# Proteome of human dental plaque, including host and oral bacterial proteins (rows 1–205 of 2468)

Dental plaque is the bacterial biofilm that forms on tooth surfaces. It is embedded in a matrix of bacterial polymers and salivary components, and also contains shed epithelial cells and host immune-cell material. Plaque was collected from a molar of one adult and broken open with a detergent-free acid lysis suited to hard-to-lyse samples. Proteins were identified against the human proteome together with the proteomes of common oral bacteria.

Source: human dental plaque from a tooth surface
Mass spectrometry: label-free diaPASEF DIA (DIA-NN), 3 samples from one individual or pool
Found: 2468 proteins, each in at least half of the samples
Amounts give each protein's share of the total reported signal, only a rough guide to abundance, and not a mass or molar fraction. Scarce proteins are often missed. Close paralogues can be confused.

| gene or accession | protein id | name | organism | amount (%) |
| --- | --- | --- | --- | --- |
| DEFA3 | P59666 | Neutrophil defensin 3 | Homo sapiens | 2.3 |
| LYZ | P61626 | Lysozyme C | Homo sapiens | 1.5 |
| S100A9 | P06702 | Protein S100-A9 | Homo sapiens | 1.3 |
| ACTG1 | P63261 | Actin, cytoplasmic 2 | Homo sapiens | 1.3 |
| AMY1B | P0DTE7 | Alpha-amylase 1B | Homo sapiens | 1.2 |
| H4C1 | P62805 | Histone H4 | Homo sapiens | 1.1 |
| tuf | A0A448PPZ7 | Elongation factor Tu | Actinomyces viscosus | 1 |
| PRTN3 | P24158 | Myeloblastin | Homo sapiens | 0.96 |
| rplN | A0A1R1GXW8 | Large ribosomal subunit protein uL14 | Actinomyces naeslundii | 0.96 |
| gap | A0A3S5EWB7 | Glyceraldehyde-3-phosphate dehydrogenase | Actinomyces viscosus | 0.87 |
| KRT4 | P19013 | Keratin, type II cytoskeletal 4 | Homo sapiens | 0.87 |
| rpmB | A0A1R1GWW2 | Large ribosomal subunit protein bL28 | Actinomyces naeslundii | 0.87 |
| CST4 | P01036 | Cystatin-S | Homo sapiens | 0.78 |
| tuf | A0A1V0HCH7 | Elongation factor Tu | Neisseria sicca | 0.78 |
| ALB | P02768 | Albumin | Homo sapiens | 0.78 |
| KRT10 | P13645 | Keratin, type I cytoskeletal 10 | Homo sapiens | 0.73 |
| groEL | A0A2I1JIS4 |  |  | 0.73 |
| S100A12 | P80511 | Protein S100-A12 | Homo sapiens | 0.71 |
| KRT1 | P04264 | Keratin, type II cytoskeletal 1 | Homo sapiens | 0.7 |
| KRT6A | P02538 | Keratin, type II cytoskeletal 6A | Homo sapiens | 0.68 |
| groS_2 | A0A448PPX7 | Co-chaperonin GroES | Actinomyces viscosus | 0.65 |
| SLPI | P03973 | Antileukoproteinase | Homo sapiens | 0.64 |
| UPI00001BF036 | UPI00001BF036 |  |  | 0.62 |
| ANXA1 | P04083 | Annexin A1 | Homo sapiens | 0.6 |
| KRT13 | P13646 | Keratin, type I cytoskeletal 13 | Homo sapiens | 0.59 |
| S100A8 | P05109 | Protein S100-A8 | Homo sapiens | 0.57 |
| NCTC10951_01074 | A0A448PJV7 | Cell wall synthesis protein Wag31 | Actinomyces viscosus | 0.54 |
| AN27039_0494 | A0A2Z5QMS0 |  |  | 0.54 |
| rpsD | A0A2Z5QTS2 |  |  | 0.53 |
| rplL | A0A2I1JS86 |  |  | 0.52 |
| AN27039_0230 | A0A2I1JPS0 |  |  | 0.52 |
| MUC7 | Q8TAX7 | Mucin-7 | Homo sapiens | 0.51 |
| gpmA | A0A2Z5QMZ1 |  |  | 0.51 |
| CRNN | Q9UBG3 | Cornulin | Homo sapiens | 0.51 |
| AN27039_0597 | A0A2Z5QN01 |  |  | 0.51 |
| LTF | P02788 | Lactotransferrin | Homo sapiens | 0.51 |
| KRT5 | P13647 | Keratin, type II cytoskeletal 5 | Homo sapiens | 0.5 |
| tuf | A0A2X3Y456 | Elongation factor Tu | Streptococcus sanguinis | 0.5 |
| H2AC20 | Q16777 | Histone H2A type 2-C | Homo sapiens | 0.49 |
| IGLC3 | P0DOY3 | Immunoglobulin lambda constant 3 | Homo sapiens | 0.49 |
| AN27039_2739 | A0A2Z5QZ08 |  |  | 0.49 |
| pckG | A0A2Z5QMT8 |  |  | 0.49 |
| UPI0000F1BF2C | UPI0000F1BF2C |  |  | 0.45 |
| KRT14 | P02533 | Keratin, type I cytoskeletal 14 | Homo sapiens | 0.44 |
| tuf | Q8R603 | Elongation factor Tu | Fusobacterium nucleatum | 0.42 |
| TMSB4X | P62328 | Thymosin beta-4 | Homo sapiens | 0.42 |
| rpsG | A0A1R1H3J0 | Small ribosomal subunit protein uS7 | Actinomyces naeslundii | 0.41 |
| eno | A0A3S4VCF2 | Enolase | Actinomyces viscosus | 0.39 |
| rpsS | A0A1R1GY48 | Small ribosomal subunit protein uS19 | Actinomyces naeslundii | 0.38 |
| H3-7 | Q5TEC6 | Histone H3-7 | Homo sapiens | 0.38 |
| H2BC18 | Q5QNW6 | Histone H2B type 2-F | Homo sapiens | 0.36 |
| rpsL | A0A1V0HCH3 | Small ribosomal subunit protein uS12 | Neisseria sicca | 0.35 |
| AN27039_2517 | A0A2I1JMV9 |  |  | 0.35 |
| rplB | A0A081QM53 | Large ribosomal subunit protein uL2 | Streptococcus mitis | 0.33 |
| PIP | P12273 | Prolactin-inducible protein | Homo sapiens | 0.33 |
| UPI0000129DD7 | UPI0000129DD7 |  |  | 0.32 |
| DMBT1 | Q9UGM3 | Scavenger receptor cysteine-rich domain-containing protein DMBT1 | Homo sapiens | 0.32 |
| CTSG | P08311 | Cathepsin G | Homo sapiens | 0.32 |
| rplO | A0A2Z5QM15 |  |  | 0.31 |
| AN27039_1275 | A0A2Z5QPV9 |  |  | 0.31 |
| eno | Q8RI55 | Enolase | Fusobacterium nucleatum | 0.31 |
| IGHA1 | P01876 | Immunoglobulin heavy constant alpha 1 | Homo sapiens | 0.3 |
| tpiA | A0A2I1JMD7 |  |  | 0.3 |
| tuf_2 | F9N6D8 |  |  | 0.29 |
| gap | A0A081R0P7 | Glyceraldehyde-3-phosphate dehydrogenase | Streptococcus mitis | 0.29 |
| IGHG1 | P01857 | Immunoglobulin heavy constant gamma 1 | Homo sapiens | 0.29 |
| UPI0001BEE597 | UPI0001BEE597 |  |  | 0.29 |
| KRT2 | P35908 | Keratin, type II cytoskeletal 2 epidermal | Homo sapiens | 0.29 |
| gpmA | Q8RFG9 | 2,3-bisphosphoglycerate-dependent phosphoglycerate mutase | Fusobacterium nucleatum | 0.28 |
| fumC-1 | A0A448PHG3 | Fumarate hydratase class II | Actinomyces viscosus | 0.28 |
| rpsA | A0A448PJ26 | Small ribosomal subunit protein bS1 | Actinomyces viscosus | 0.28 |
| AN27039_1436 | A0A2Z5QQ63 |  |  | 0.27 |
| BKH13_02510 | A0A1Q8XLA8 | HU family DNA-binding protein | Actinomyces naeslundii | 0.27 |
| rpsE | A0A1R1H3B5 | Small ribosomal subunit protein uS5 | Actinomyces naeslundii | 0.27 |
| eno | A0A0B7GJS1 | Enolase | Streptococcus sanguinis | 0.27 |
| gdhA | A0A3S4X9Z7 | Glutamate dehydrogenase | Actinomyces viscosus | 0.26 |
| NCTC10951_02622 | A0A448PP61 | FHA domain | Actinomyces viscosus | 0.26 |
| pgk | A0A3S4Z7Q4 | Phosphoglycerate kinase | Actinomyces viscosus | 0.25 |
| IGKC | P01834 | Immunoglobulin kappa constant | Homo sapiens | 0.25 |
| rplK | A0A448PPP0 | Large ribosomal subunit protein uL11 | Actinomyces viscosus | 0.25 |
| UPI000005134F | UPI000005134F |  |  | 0.25 |
| rpsI | A0A2Z5QLZ6 |  |  | 0.25 |
| CST1 | P01037 | Cystatin-SN | Homo sapiens | 0.24 |
| tsf | A0A2I1JSW9 |  |  | 0.23 |
| TTR | P02766 | Transthyretin | Homo sapiens | 0.23 |
| rplE | A0A2Z5QM89 |  |  | 0.23 |
| HRNR | Q86YZ3 | Hornerin | Homo sapiens | 0.23 |
| UPI0029081A95 | UPI0029081A95 |  |  | 0.23 |
| rpsC | A0A2Z5QM37 |  |  | 0.23 |
| dnaK_2 | A0A448PNU9 | Chaperone protein DnaK | Actinomyces viscosus | 0.23 |
| KRT16 | P08779 | Keratin, type I cytoskeletal 16 | Homo sapiens | 0.22 |
| rplT | A0A448PJM7 | Large ribosomal subunit protein bL20 | Actinomyces viscosus | 0.22 |
| KRT17 | Q04695 | Keratin, type I cytoskeletal 17 | Homo sapiens | 0.21 |
| H3-4 | Q16695 | Histone H3.1t | Homo sapiens | 0.21 |
| MPO | P05164 | Myeloperoxidase | Homo sapiens | 0.21 |
| ELANE | P08246 | Neutrophil elastase | Homo sapiens | 0.2 |
| UPI0001CC586C | UPI0001CC586C |  |  | 0.2 |
| rpmC | A0A3S4XBP5 | Large ribosomal subunit protein uL29 | Actinomyces viscosus | 0.2 |
| rplD | A0A448PPQ7 | Large ribosomal subunit protein uL4 | Actinomyces viscosus | 0.2 |
| ACTB | P60709 | Actin, cytoplasmic 1 | Homo sapiens | 0.19 |
| ANXA2 | P07355 | Annexin A2 | Homo sapiens | 0.18 |
| rpsM | A0A2Z5QM58 |  |  | 0.18 |
| KRT76 | Q01546 | Keratin, type II cytoskeletal 2 oral | Homo sapiens | 0.18 |
| AN27039_2071 | A0A2Z5QRS4 |  |  | 0.18 |
| BKH13_00570 | A0A1Q8XPF7 | DUF2249 domain-containing protein | Actinomyces naeslundii | 0.18 |
| khpA | A0A2I1JSX2 |  |  | 0.18 |
| KRT9 | P35527 | Keratin, type I cytoskeletal 9 | Homo sapiens | 0.18 |
| UPI0000051347 | UPI0000051347 |  |  | 0.18 |
| rplB | A0A2I1JPM0 |  |  | 0.18 |
| gap | F9N5E1 |  |  | 0.18 |
| AN27039_2055 | A0A2Z5QRY2 |  |  | 0.17 |
| HSPB1 | P04792 | Heat shock protein beta-1 | Homo sapiens | 0.17 |
| ptsI | A0A3S5EWE0 | Phosphoenolpyruvate-protein phosphotransferase | Actinomyces viscosus | 0.17 |
| rplR | A0A2Z5QM27 |  |  | 0.17 |
| UPI000000AA8C | UPI000000AA8C |  |  | 0.17 |
| AN27039_0046 | A0A2Z5QLE7 |  |  | 0.17 |
| IGHG4 | P01861 | Immunoglobulin heavy constant gamma 4 | Homo sapiens | 0.17 |
| tuf | A0A0S3UJC9 | Elongation factor Tu | Prevotella intermedia | 0.17 |
| UPI0001CC54D1 | UPI0001CC54D1 |  |  | 0.17 |
| UPI00000E2DD3 | UPI00000E2DD3 |  |  | 0.16 |
| PPIA | P62937 | Peptidyl-prolyl cis-trans isomerase A | Homo sapiens | 0.16 |
| AN27039_1804 | A0A2I1JS18 |  |  | 0.16 |
| HBB | P68871 | Hemoglobin subunit beta | Homo sapiens | 0.16 |
| UPI0001BEE5F5 | UPI0001BEE5F5 |  |  | 0.16 |
| UPI00019FC16A | UPI00019FC16A |  |  | 0.16 |
| rplP | A0A3S4VM74 | Large ribosomal subunit protein uL16 | Actinomyces viscosus | 0.16 |
| rpsJ | A0A1Q8XMY1 | Small ribosomal subunit protein uS10 | Actinomyces naeslundii | 0.16 |
| mdh | A0A2Z5QRN1 |  |  | 0.15 |
| UPI000005135E | UPI000005135E |  |  | 0.15 |
| UPI0001E54B31 | UPI0001E54B31 |  |  | 0.15 |
| rpsR | A0A1R1GZP4 | Small ribosomal subunit protein bS18 | Actinomyces naeslundii | 0.15 |
| ALDOA | P04075 | Fructose-bisphosphate aldolase A | Homo sapiens | 0.14 |
| rpsQ | A0A2Z5QM23 |  |  | 0.14 |
| KRT6B | P04259 | Keratin, type II cytoskeletal 6B | Homo sapiens | 0.14 |
| rpsD | A0A3P1S399 | Small ribosomal subunit protein uS4 | Streptococcus sanguinis | 0.14 |
| metK | A0A2Z5QTD9 |  |  | 0.14 |
| UPI0001BEE5F3 | UPI0001BEE5F3 |  |  | 0.14 |
| pfp | A0A3S4WIF0 | Pyrophosphate--fructose 6-phosphate 1-phosphotransferase | Actinomyces viscosus | 0.14 |
| rpsO | A0A2I1JT06 |  |  | 0.14 |
| GAPDH | P04406 | Glyceraldehyde-3-phosphate dehydrogenase | Homo sapiens | 0.14 |
| rpoA | A0A1Q8XN06 |  |  | 0.13 |
| AN27039_0349 | A0A2Z5QS82 |  |  | 0.13 |
| rplN | F9N6F0 |  |  | 0.13 |
| rpsL | A0A0B7GR40 | Small ribosomal subunit protein uS12 | Streptococcus sanguinis | 0.13 |
| rplJ | A0A2I1JS26 |  |  | 0.13 |
| YWHAZ | P63104 | 14-3-3 protein zeta/delta | Homo sapiens | 0.13 |
| PRH1 | P02810 | Salivary acidic proline-rich phosphoprotein 1/2 | Homo sapiens | 0.13 |
| TXN | P10599 | Thioredoxin | Homo sapiens | 0.13 |
| rpoC | A0A2Z5QRL1 |  |  | 0.13 |
| rplC | A0A448PPQ8 | Large ribosomal subunit protein uL3 | Actinomyces viscosus | 0.13 |
| HP | P00738 | Haptoglobin | Homo sapiens | 0.13 |
| pflB_1 | A0A3S4VVS4 | Formate acetyltransferase | Actinomyces viscosus | 0.13 |
| UPI000005134B | UPI000005134B |  |  | 0.13 |
| gpmA_3 | A0A3P1S5K6 | 2,3-bisphosphoglycerate-dependent phosphoglycerate mutase | Streptococcus sanguinis | 0.13 |
| PGLYRP1 | O75594 | Peptidoglycan recognition protein 1 | Homo sapiens | 0.13 |
| atpD | A0A2Z5QLS7 |  |  | 0.12 |
| S100A2 | P29034 | Protein S100-A2 | Homo sapiens | 0.12 |
| CORO1A | P31146 | Coronin-1A | Homo sapiens | 0.12 |
| rpmE | A0A1Q8XPQ5 | Large ribosomal subunit protein bL31 | Actinomyces naeslundii | 0.12 |
| ilvC | A0A448PHK2 | Ketol-acid reductoisomerase (NADP(+)) | Actinomyces viscosus | 0.12 |
| rpsT | A0A2I1JM25 |  |  | 0.12 |
| fusA | A0A2Z5QM48 |  |  | 0.12 |
| VIM | P08670 | Vimentin | Homo sapiens | 0.12 |
| AN27039_0944 | A0A2I1JGN1 |  |  | 0.12 |
| UPI0001BEDFA8 | UPI0001BEDFA8 |  |  | 0.12 |
| CST5 | P28325 | Cystatin-D | Homo sapiens | 0.11 |
| AN27039_0664 | A0A2Z5QN85 |  |  | 0.11 |
| AN27039_2777 | A0A2Z5QTW5 |  |  | 0.11 |
| SERPINA1 | P01009 | Alpha-1-antitrypsin | Homo sapiens | 0.11 |
| H1-2 | P16403 | Histone H1.2 | Homo sapiens | 0.11 |
| FN1859 | Q8RHY1 | Major outer membrane protein | Fusobacterium nucleatum | 0.11 |
| UPI0000051352 | UPI0000051352 |  |  | 0.11 |
| AN27039_0986 | A0A2I1JH18 |  |  | 0.11 |
| AZU1 | P20160 | Azurocidin | Homo sapiens | 0.11 |
| rplW | A0A1Q8XN19 | Large ribosomal subunit protein uL23 | Actinomyces naeslundii | 0.11 |
| pgm | A0A448PMN6 | Phosphoglucomutase | Actinomyces viscosus | 0.11 |
| AN27039_2005 | A0A2Z5QRT7 |  |  | 0.11 |
| H2AC6 | Q93077 | Histone H2A type 1-C | Homo sapiens | 0.11 |
| SERPINB14 | P01012 | Ovalbumin | Gallus gallus | 0.11 |
| metE | A0A448PJS1 | 5-methyltetrahydropteroyltriglutamate--homocysteine methyltransferase | Actinomyces viscosus | 0.11 |
| VWA5A | O00534 | von Willebrand factor A domain-containing protein 5A | Homo sapiens | 0.11 |
| rplI | A0A3S4WKS2 | Large ribosomal subunit protein bL9 | Actinomyces viscosus | 0.1 |
| BPI | P17213 | Bactericidal permeability-increasing protein | Homo sapiens | 0.1 |
| CA6 | P23280 | Carbonic anhydrase 6 | Homo sapiens | 0.1 |
| PRR27 | Q6MZM9 | Proline-rich protein 27 | Homo sapiens | 0.1 |
| UPI002000AF68 | UPI002000AF68 |  |  | 0.1 |
| rplM | A0A448PQ32 | Large ribosomal subunit protein uL13 | Actinomyces viscosus | 0.1 |
| UPI000000AF91 | UPI000000AF91 |  |  | 0.1 |
| CYK00_10680 | A0A2I1X9Y3 | OmpA-like domain-containing protein | Neisseria sicca | 0.1 |
| RNASE3 | P12724 | Eosinophil cationic protein | Homo sapiens | 0.1 |
| fabF | A0A448PJ14 | 3-oxoacyl-[acyl-carrier-protein] synthase 2 | Actinomyces viscosus | 0.1 |
| pdxS | A0A2Z5QTE3 |  |  | 0.1 |
| atpA | A0A3S4VHL6 | ATP synthase subunit alpha | Actinomyces viscosus | 0.1 |
| AN27039_0274 | A0A2Z5QM66 |  |  | 0.099 |
| UPI0001BEE053 | UPI0001BEE053 |  |  | 0.099 |
| MYH9 | P35579 | Myosin-9 | Homo sapiens | 0.099 |
| S100A7 | P31151 | Protein S100-A7 | Homo sapiens | 0.098 |
| IGHM | P01871 | Immunoglobulin heavy constant mu | Homo sapiens | 0.097 |
| SFN | P31947 | 14-3-3 protein sigma | Homo sapiens | 0.097 |
| UPI0001BEE383 | UPI0001BEE383 |  |  | 0.096 |
| SERPINB1 | P30740 | Leukocyte elastase inhibitor | Homo sapiens | 0.095 |
| UPI000023A32D | UPI000023A32D |  |  | 0.095 |
| IGHV3OR16-9 | A0A0B4J2B5 | Immunoglobulin heavy variable 3/OR16-9 (non-functional) | Homo sapiens | 0.095 |
| KRT6C | P48668 | Keratin, type II cytoskeletal 6C | Homo sapiens | 0.094 |
| AN27039_1810 | A0A2Z5QRC5 |  |  | 0.094 |

Host proteins prominent here come from neutrophils (neutrophil defensin 3, S100A8/A9/A12, myeloblastin) and from saliva (lysozyme, salivary amylase, cystatin-S, mucin-7, lactotransferrin). Non-keratinized oral epithelium contributes keratins 4 and 13. The bacterial side is dominated by abundant housekeeping proteins such as elongation factor Tu, GroEL/GroES, ribosomal proteins, glyceraldehyde-3-phosphate dehydrogenase and enolase. The same bacterial gene name can appear more than once because each entry comes from a different species, and many bacterial entries have no descriptive name. Values are percentage shares of the total signal, not absolute amounts. The three replicates are technical repeats of a single plaque sample from one person, so they show no biological variation.